## Homo sapiens SERPINB13, Serpin B13

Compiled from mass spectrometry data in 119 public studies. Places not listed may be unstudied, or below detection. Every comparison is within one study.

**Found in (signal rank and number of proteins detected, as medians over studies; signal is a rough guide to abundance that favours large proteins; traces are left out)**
- vagina (microbial community with Homo sapiens)  rank 30 of 520 (1 study)
- uterine fluid  rank 90 of 2400 (1 study)
- stratum corneum  rank 150 of 3500 (1 study)
- skin organoid epidermis  rank 310 of 7100 (1 study)
- organotypic epidermis  rank 330 of 6700 (1 study)
- hair shaft  rank 91 of 440 (3 studies, 83 to 130)
- sweat  rank 150 of 920 (2 studies, 150 to 160)
- epidermis of skin equivalent  rank 320 of 3700 (1 study)
- epidermis  rank 220 of 1400 (2 studies, 160 to 290)
- sputum  rank 250 of 1800 (3 studies, 160 to 360)
- saliva (microbial community with Homo sapiens)  rank 240 of 1100 (1 study)
- saliva  rank 180 of 540 (15 studies, middle half 97 to 230)
- cervix  rank 200 of 460 (1 study)
- esophagus  rank 550 of 3400 (5 studies, 210 to 3500)
- gingival crevicular fluid (Homo sapiens with microbial community)  rank 480 of 2500 (1 study)
- HaCaT cells  rank 460 of 2300 (10 studies, middle half 350 to 710)
- esophageal epithelium  rank 500 of 2500 (1 study)
- skin epidermis  rank 160 of 240 (1 study)
- anus  rank 540 of 2600 (1 study)
- glomeruli  rank 230 of 430 (1 study)
- buccal epithelial cells  rank 240 of 440 (1 study)
- HaCaT cells (Homo sapiens with Human alphaherpesvirus 1)  rank 940 of 5800 (1 study)
- tumor interstitial fluid  rank 590 of 2200 (1 study)
- Ewing sarcoma cells  rank 1100 of 7300 (1 study)
- urine  rank 610 of 2000 (7 studies, 220 to 1500)
- wound fluid  rank 380 of 750 (1 study)
- BxPC-3 cells  rank 840 of 3400 (2 studies)
- head and neck squamous cell carcinoma tumor  rank 1500 of 9200 (1 study)
- upper respiratory tract swabs (Homo sapiens with Severe acute respiratory syndrome coronavirus 2)  rank 550 of 1200 (1 study)
- epidermal keratinocytes  rank 560 of 1200 (1 study)
- bronchial epithelial cells  rank 1100 of 4600 (2 studies, 890 to 1400)
- nasal secretions  rank 640 of 1400 (1 study)
- amniotic fluid cells  rank 740 of 1800 (3 studies, 490 to 1100)
- bronchial epithelial cells (Homo sapiens with Severe acute respiratory syndrome-related coronavirus)  rank 1300 of 5400 (1 study)
- gingiva  rank 700 of 1400 (1 study)
- nasal epithelium ALI culture (Homo sapiens with Severe acute respiratory syndrome coronavirus 2)  rank 1200 of 4300 (1 study)
- keratinocytes  rank 1300 of 4600 (2 studies, 630 to 1900)
- skin  rank 1000 of 2800 (7 studies, 110 to 3000)
- nasal epithelium ALI culture  rank 1300 of 4300 (1 study)
- epithelium overlying fibroblastic foci  rank 1000 of 2500 (1 study)
- alveoli  rank 760 of 1400 (1 study)
- granulosa cells  rank 1600 of 5700 (1 study)
- bronchial epithelial cells (Homo sapiens with Severe acute respiratory syndrome coronavirus 2)  rank 1500 of 5400 (1 study)
- air-liquid interface bronchial epithelial cultures (Homo sapiens with Rhinovirus C)  rank 960 of 1900 (1 study)
- SCaBER cells  rank 1800 of 5400 (1 study)
- type 1 skeletal muscle fibers  rank 1100 of 1900 (1 study)
- small airway  rank 1300 of 2600 (1 study)
- oral squamous cell carcinoma  rank 1800 of 4600 (1 study)
- MCF10A cells  rank 2100 of 6300 (3 studies, 1800 to 3400)
- honeycomb cyst airway  rank 1600 of 3500 (1 study)
- ocular surface  rank 1100 of 1600 (1 study)
- fibroblastic foci  rank 1500 of 2700 (1 study)
- urothelial cells (Homo sapiens with BK polyomavirus)  rank 2600 of 7500 (1 study)
- urothelial cells  rank 2600 of 7500 (1 study)
- tear fluid  rank 1800 of 3100 (2 studies, 1700 to 1900)
- A431 cells  rank 2200 of 4400 (1 study)
- HGEK-16 gingival keratinocytes (Homo sapiens with Aggregatibacter aphrophilus)  rank 1900 of 3300 (1 study)
- HGEK-16 gingival keratinocytes (Homo sapiens with Aggregatibacter actinomycetemcomitans)  rank 1900 of 3300 (1 study)
- HBEC3-KT cells  rank 2300 of 4600 (1 study)
- HGEK-16 gingival keratinocytes (Homo sapiens with Aggregatibacter aphrophilus with Aggregatibacter actinomycetemcomitans)  rank 2000 of 3300 (1 study)
- tonsil  rank 2200 of 3600 (2 studies, 1300 to 3000)
- HGEK-16 gingival keratinocytes  rank 2000 of 3100 (1 study)
- 22Rv1 cells  rank 3000 of 5800 (2 studies, 2900 to 3100)
- melanoma  rank 3500 of 7300 (1 study)
- cultured cancer cells  rank 4000 of 8300 (1 study)
- N/TERT-1 keratinocytes  rank 3800 of 6900 (1 study)
- colon goblet cells  rank 3800 of 6800 (1 study)
- transplanted colon organoids  rank 3800 of 6700 (1 study)
- colon organoids  rank 4700 of 7400 (1 study)

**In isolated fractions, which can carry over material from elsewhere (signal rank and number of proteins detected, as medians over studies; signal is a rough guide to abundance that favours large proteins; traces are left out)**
- salivary pellicle, pellicle  rank 49 of 450 (1 study)
- HaCaT cells, culture medium  rank 120 of 1100 (3 studies, 73 to 240)
- saliva, extracellular vesicles  rank 260 of 1100 (1 study)
- A431 cells, culture medium  rank 320 of 1100 (1 study)
- bronchial epithelial cells, mucus  rank 660 of 4000 (1 study)
- BxPC-3 cells, culture medium  rank 600 of 2600 (1 study)
- nasal epithelial cells, mucus  rank 770 of 4000 (1 study)

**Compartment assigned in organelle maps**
- cytosol  HaCaT cells

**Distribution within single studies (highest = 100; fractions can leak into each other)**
- upper aerodigestive tract cancer cell lines 100, esophagus cancer cell lines 35, bone cancer cell lines 11, stomach cancer cell lines 7, down to soft tissue cancer cell lines 6

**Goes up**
- about 26 weeks vs about 20 weeks of gestation — albumin-depleted amniotic fluid from pregnant women — 1.6x (n=7)
- about 31-33 weeks vs about 20 weeks of gestation — albumin-depleted amniotic fluid from pregnant women — 2.5x (n=7)
- about 31-33 weeks vs about 26 weeks of gestation — albumin-depleted amniotic fluid from pregnant women — 1.6x (n=7)
- conditioned medium from UVA-irradiated NHEK vs from non-irradiated NHEK — human HaCaT keratinocyte cell line — 1.7x (n=7)
- filaggrin shRNA knockdown vs scrambled shRNA control — human HaCaT keratinocyte cells transduced with lentiviral shRNA — 1.8x (n=4)
- IL-1β vs vehicle control — human HaCaT keratinocyte cell pellets — 1.5x (n=5)
- lesional vs non-lesional skin of psoriasis patients — laser-microdissected inner epidermis (excluding stratum corneum) of human skin biopsies — 2.8x (n=8)
- lesional psoriasis skin vs healthy control skin — laser-microdissected inner epidermis (excluding stratum corneum) of human skin biopsies — 1.8x (n=8)
- squamous cell carcinoma vs adenocarcinoma — early-stage non-small cell lung cancer tumours — 4.6x (n=32)
- HPV8 E7 expression vs empty vector — human N/TERT keratinocytes grown on fibronectin-coated dishes for 96 h — 4x (n=6)
- 1 month after non-surgical periodontal treatment vs before treatment — saliva of adults with stage III grade C periodontitis — 2.3x (n=10)
- 6 months after non-surgical periodontal treatment vs before treatment — saliva of adults with stage III grade C periodontitis — 2.5x (n=10)
- 7 days after wounding vs 1 day after wounding — full-thickness skin biopsies from leg wounds of healthy older adults — 5.6x (n=14)

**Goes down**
- 22Rv1 prostate cancer cells vs benign RWPE-1 cells, both in MEM — human 22Rv1 prostate cancer cells vs human RWPE-1 benign prostate epithelial cells — 2.9x (n=3)
- UVA irradiation (7 days) vs unirradiated — primary normal human epidermal keratinocytes (NHEK) expanded in culture — 4.2x (n=3)
- Barrett's esophagus vs normal esophagus — esophageal biopsies from humans — 4.5x (n=5)
- PC3 prostate cancer cells vs benign RWPE-1 cells, both in MEM — human PC3 prostate cancer cells vs human RWPE-1 benign prostate epithelial cells — 10x (n=3)